**Mus musculus Prkd2 – Serine/threonine-protein kinase D2**

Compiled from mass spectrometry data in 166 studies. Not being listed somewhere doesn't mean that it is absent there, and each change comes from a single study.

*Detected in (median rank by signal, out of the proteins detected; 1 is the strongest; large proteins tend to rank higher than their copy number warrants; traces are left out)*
naive CD4+ T cells — #650 of 3500 (4 studies, 460 to 910)
spleen T cells — #700 of 3300 (1 study)
liver endothelial cells — #820 of 4100 (1 study)
liver sinusoidal endothelial cells — #1100 of 6500 (1 study)
spleen B cells — #1100 of 5900 (2 studies, 910 to 1200)
induced regulatory T cells — #880 of 3800 (1 study)
B cells — #1100 of 6000 (3 studies, 730 to 2500)
activated B cells — #1400 of 7800 (2 studies, 1100 to 1600)
thymus — #1500 of 7800 (3 studies, 510 to 1700)
naive CD8+ T cells — #1200 of 4700 (2 studies, 800 to 1600)
bone marrow pro/pre-B cells — #1200 of 4200 (1 study)
T cells — #1500 of 5100 (4 studies, 1100 to 2600)
lung neutrophils — #1400 of 4000 (2 studies, 680 to 2100)
glomerular endothelial cells — #1400 of 4000 (1 study)
CD4+ T cells — #1800 of 6100 (9 studies, middle half 1100 to 3300)
γδT17 cells — #1800 of 6100 (1 study)
natural killer cells — #1600 of 4600 (2 studies, 1500 to 1600)
activated CD4+ T cells — #1600 of 4600 (2 studies, 1500 to 1700)
mini-oocytes — #1900 of 6000 (1 study)
lymph node T cells — #2000 of 7000 (1 study)
bone marrow neutrophils — #1600 of 4100 (2 studies, 1500 to 1600)
splenic CD4+ T cells — #1000 of 1700 (1 study)
bEnd.3 cells — #2000 of 5300 (2 studies, 1600 to 2400)
glomeruli — #2800 of 9700 (1 study)
cortical thymic epithelial cells — #1600 of 2900 (1 study)
marginal zone B cells — #2200 of 4900 (1 study)
splenic marginal zone B cells — #2200 of 4900 (1 study)
IMG microglial cells — #2900 of 8100 (1 study)
spleen — #2600 of 6600 (11 studies, middle half 2000 to 2900)
cerebral microvessels — #1500 of 2300 (1 study)
Ba/F3 cells — #2200 of 4900 (1 study)
lung — #2500 of 6300 (15 studies, middle half 2000 to 2900)
MIN6 cells — #2900 of 8300 (1 study)
forearm bone — #2700 of 6400 (1 study)
kidney glomerulus — #3100 of 8800 (1 study)
colon (Mus musculus with Citrobacter rodentium) — #2300 of 4700 (1 study)
peritoneal exudate cells — #2300 of 4700 (1 study)
blood myeloid cells — #2700 of 6000 (1 study)
cytotoxic T cells — #2800 of 6600 (5 studies, 1800 to 3100)
pelvis — #2700 of 6100 (1 study)
Hoxb8-derived neutrophils — #2200 of 3900 (1 study)
full-grown oocytes — #2300 of 4200 (1 study)
femur — #2800 of 6200 (1 study)
CD8+ T cells — #3000 of 6700 (11 studies, middle half 1900 to 3700)
hepatoma cells — #3400 of 8600 (1 study)
ovary — #2900 of 5900 (1 study)
peritoneal mast cells — #2600 of 4700 (1 study)
embryonic fibroblasts — #3500 of 8500 (4 studies, 2300 to 5200)
fibroblasts — #3500 of 7900 (1 study)
left atrium — #2800 of 5300 (2 studies, 2200 to 3500)
glomerulus — #3400 of 7400 (2 studies)
podocytes — #3400 of 7400 (1 study)
right atrium — #2900 of 5500 (2 studies, 2600 to 3300)
blood progenitor cells — #3600 of 8300 (1 study)
right ventricle — #2800 of 4900 (1 study)
blood basophils — #2500 of 3700 (1 study)
brain endothelial cells — #3300 of 6400 (2 studies, 2800 to 3700)
bone marrow — #3300 of 6200 (3 studies, 1500 to 3400)
pericytes — #3000 of 5000 (1 study)
calvarial osteoblasts — #3000 of 4800 (1 study)
left ventricle — #3000 of 4800 (3 studies, 2800 to 3300)
lung tumor — #3300 of 5500 (1 study)
C2C12 cells — #3800 of 7200 (1 study)
activated splenocytes — #3200 of 5000 (1 study)
heart left ventricle — #3300 of 5100 (1 study)
hematopoietic progenitor cells — #3800 of 6600 (1 study)
heart — #3800 of 6500 (3 studies, 2900 to 4200)
colon — #4500 of 8800 (3 studies, 3300 to 5300)
aorta — #3300 of 4800 (1 study)
liver — #4300 of 7900 (8 studies, middle half 4200 to 4800)
AML cells — #3600 of 5600 (1 study)
stomach — #4300 of 7700 (3 studies, 3800 to 4800)
Th2 cells — #4200 of 7200 (2 studies, 3500 to 4900)
ML-1 cells — #4200 of 7100 (1 study)
Hepa 1-6 cells — #4400 of 7800 (1 study)
small cell lung cancer cells — #3800 of 5700 (1 study)
pancreatic islets — #4300 of 7200 (2 studies, 4100 to 4600)
brown adipose tissue — #4200 of 6600 (2 studies, 3400 to 5000)
thoracic aorta — #4600 of 7900 (1 study)
forebrain — #4500 of 7600 (1 study)
adipose tissue — #4200 of 6500 (1 study)
colon epithelial cells — #4500 of 7300 (2 studies, 4300 to 4600)
kidney — #4700 of 7900 (5 studies, 3500 to 5700)
spinal cord macrophages — #4800 of 8400 (1 study)
lung fibroblasts — #4500 of 7100 (1 study)
brain — #5100 of 9200 (2 studies, 3900 to 6300)
gonadal adipose tissue — #4300 of 6400 (1 study)
mast cells — #4400 of 6600 (1 study)
subcutaneous adipose tissue — #5300 of 8700 (1 study)
somites — #5100 of 7800 (1 study)
large intestine — #4900 of 7300 (1 study)
visceral adipose tissue — #5500 of 8700 (1 study)
testis — #5500 of 8600 (1 study)
anterior presomitic mesoderm — #5200 of 7800 (1 study)
intestinal epithelial cells — #5100 of 7300 (1 study)
gonadal white adipocytes — #5300 of 7600 (1 study)
intestine — #5500 of 8000 (1 study)

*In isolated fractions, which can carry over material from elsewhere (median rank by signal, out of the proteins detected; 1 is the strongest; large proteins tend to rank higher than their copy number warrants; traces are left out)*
bone marrow, cytoplasm — #1000 of 7300 (1 study)
brain endothelial cells, extracellular vesicles — #1200 of 4900 (1 study)
bone marrow neutrophils, neutrophil extracellular traps — #1400 of 4600 (1 study)
lung, nuclear extract — #1900 of 7400 (1 study)

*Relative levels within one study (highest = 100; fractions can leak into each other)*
glomerular endothelial cells 100, mesangial cells 27, podocytes 14
thymus 100, spleen 73, lung 12
lung 100, bone marrow 53, spleen 39, gonadal adipose tissue 34, down to kidney 13
fractions of neural stem cells: cytosol 100, whole 87, nucleus 46

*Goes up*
leukemia with heterozygous mutant IL7R vs control pro/pre-B cells, in sorted CD45-intermediate B220-intermediate IgM-negative pro- and pre-B cell precursors from bone marrow of mice: 1.5-fold (n=3)
high-fat diet vs normal chow diet, in interscapular brown adipose tissue of mice: 1.5-fold (n=4)
Lonp1 siRNA knockdown (48 h) vs non-targeting siRNA, in immortalized mouse embryonic fibroblasts: quantified only in LONP1 KD (n=3)
Clpp knockout plus Lonp1 knockdown vs control, in immortalized mouse embryonic fibroblasts: quantified only in CLPP KO + LONP1 KD (n=3)
Lonp1 siRNA knockdown vs non-targeting siRNA, both in Clpp knockout cells, in immortalized mouse embryonic fibroblasts: quantified only in CLPP KO + LONP1 KD (n=3)
day 4 neutrophils vs day 0 progenitors, control cells, in neutrophils differentiated from mouse Hoxb8 cells for 4 days vs mouse Hoxb8 cell-derived progenitors, before differentiation: 6.9-fold (n=3)
4F mini-oocytes (day 21) vs in vivo fully grown oocytes, in oocyte-like cells (mini-oocytes) induced in culture from mouse embryonic stem cells vs fully grown oocytes collected from ovaries of mice: 2.1-fold (n=3)
CpG vs mock, in MutuDC dendritic cell line from mouse: 1.9-fold (n=3)
4 weeks vs 1 week of age, in spleen of C57BL/6J mice: 2.1-fold (n=10)
hypoxia vs normoxia, wild type, in murine T cells: 2.1-fold (n=4)

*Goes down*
LPS + IL-4 stimulation vs naive, in primary B cells from mouse lymph nodes, activated in culture: 1.6-fold (n=3)
activated vs naive, in primary B cells from mouse lymph nodes: 3.2-fold (n=3)
LPS and IL-4 (24 h) vs naive, in CD19+ B cells sorted from lymph nodes of adult C57BL/6 mice: 1.5-fold (n=3)
anti-CD40 + IL-4 (40 h) vs naive, in B cells purified from lymph nodes of adult C57BL/6 mice: 2.1-fold (n=3)
anti-IgM (40 h) vs naive, in B cells purified from lymph nodes of adult C57BL/6 mice: 3.2-fold (n=3)
anti-IgM + anti-CD40 (40 h) vs naive, in B cells purified from lymph nodes of adult C57BL/6 mice: 3.9-fold (n=3)
anti-IgM + anti-CD40 + IL-4 (40 h) vs naive, in B cells purified from lymph nodes of adult C57BL/6 mice: 4.9-fold (n=3)
anti-IgM + IL-4 (40 h) vs naive, in B cells purified from lymph nodes of adult C57BL/6 mice: 4.1-fold (n=3)
CD3/CD28 stimulation for 48 h vs not stimulated, Foxk1 knockout, in CD8+ T cells from wild-type mice: 4.1-fold (n=4)
CRM12 C. rodentium-attached cells (6 dpi) vs uninfected, in EpCAM+ colonic epithelial cells sorted from distal colon of C57BL/6 mice: 1.3-fold (n=3)
late 1-cell embryo vs MII oocyte, in mouse oocytes and preimplantation embryos: quantified only in MII oocyte (n=3)
Slc6a6 (TauT) knockout vs wild type, in Lin-negative leukemia stem cells sorted from spleens of leukemic mice: 1.6-fold (n=5)
24 h activation with anti-CD3/CD28 vs resting, young mice, in naive CD4+ T cells purified from spleens of mice: 3.2-fold (n=3)
Pkp2 conditional knockout vs control, in right ventricle of mice: 1.6-fold (n=5)
zygotene vs leptotene spermatocytes, in sorted male germ cells from mouse testis: 4.3-fold (n=3)
activated (CD11a-positive) vs control (CD11a-negative) CD4+ T cells, in wild-type mice, in flow-sorted splenic CD4+ T cells from Plasmodium chabaudi-infected mice at day 6 of infection: 1.7-fold (n=3)
activated (CD11a-positive) vs control (CD11a-negative) CD4+ T cells, in P2rx7 knockout mice, in flow-sorted splenic CD4+ T cells from Plasmodium chabaudi-infected mice at day 6 of infection: 2.1-fold (n=3)
cold (5 °C) vs thermoneutral (30 °C), 3 weeks, in subcutaneous white adipose tissue of male C57BL/6J mice: 1.7-fold (n=5)

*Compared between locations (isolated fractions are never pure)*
left atrium vs left ventricle, in heart tissue of mice: 1.8-fold higher (n=3)
liver vs brain, in Mus musculus: 1.5-fold higher (n=2)
lung vs liver, ZT7, in Mus musculus nuclear extract: 4.3-fold higher (n=3)
lung vs liver, ZT10, in Mus musculus nuclear extract: 6.5-fold higher (n=3)
mesangial cells vs endothelial cells, in Mus musculus: 3.6-fold lower (n=5)
nucleus vs whole cell input, in mouse neural stem cells: 1.9-fold lower (n=4)
nucleus vs cytosol, in mouse neural stem cells: 2.2-fold lower (n=4)
pDC vs cDC2, in Mus musculus: 2-fold lower (n=4)
podocytes vs endothelial cells, in Mus musculus: 7.1-fold lower (n=5)

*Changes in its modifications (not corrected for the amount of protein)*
S197 phosphorylation (Q8BZ03): EPO vs untreated, wild-type JAK2, in mouse Ba/F3 pro-B cells expressing JAK2: 4.2-fold higher (n=4)
S197 and/or S198 phosphorylation (Q8BZ03): 4OHT induction of cRAF-ErT2 (2 h) vs non-induced, both with DMSO, in Erk1-knockout, Erk2-null mouse embryonic stem cells expressing analogue-sensitive Erk2 Q103A and inducible cRAF-ErT2: 2.1-fold higher (n=3)
S198 phosphorylation (Q8BZ03): JAK2 V617F vs wild-type JAK2, both untreated, in mouse Ba/F3 pro-B cells expressing JAK2: 3.1-fold higher (n=4)
S198 phosphorylation (Q8BZ03): EPO vs untreated, wild-type JAK2, in mouse Ba/F3 pro-B cells expressing JAK2: 8.6-fold higher (n=4)
S198 phosphorylation (Q8BZ03): ruxolitinib and EPO vs EPO alone, wild-type JAK2, in mouse Ba/F3 pro-B cells expressing JAK2: 5.6-fold lower (n=4)
S198 phosphorylation (Q8BZ03): 30 min of epiblast-like cell induction vs untreated, in mouse embryonic stem cells (E14TG2a) differentiated towards epiblast-like cells: quantified only in 30 min (n=4)
S200 phosphorylation (Q8BZ03): dexamethasone vs untreated, both insulin-stimulated, in mouse 3T3-L1 adipocytes differentiated in culture: 97-fold lower (n=4)
S200 phosphorylation (Q8BZ03): JAK2 V617F vs wild-type JAK2, both untreated, in mouse Ba/F3 pro-B cells expressing JAK2: quantified only in V617F untreated (n=4)
S203 phosphorylation (Q8BZ03): JAK2 V617F vs wild-type JAK2, both untreated, in mouse Ba/F3 pro-B cells expressing JAK2: quantified only in V617F untreated (n=4)
S206 phosphorylation (Q8BZ03): Ybx1 shRNA knockdown vs non-targeting shRNA, in mouse Ba/F3 pro-B cells expressing JAK2 V617F: 1.9-fold lower (n=4)
S206 phosphorylation (Q8BZ03): 24 h of epiblast-like cell induction vs untreated, in mouse embryonic stem cells (E14TG2a) differentiated towards epiblast-like cells: 5-fold lower (n=4)
S211 phosphorylation (Q8BZ03): quizartinib (24 h) vs untreated, in mouse Ba/F3 cells expressing FLT3-ITD with the insertion in the juxtamembrane domain: 1.7-fold lower (n=4)
S711 phosphorylation (Q8BZ03): Ybx1 shRNA knockdown vs non-targeting shRNA, in mouse Ba/F3 pro-B cells expressing JAK2 V617F: 2.6-fold lower (n=4)
T199 phosphorylation (Q8BZ03): EPO vs untreated, wild-type JAK2, in mouse Ba/F3 pro-B cells expressing JAK2: 6.3-fold higher (n=4)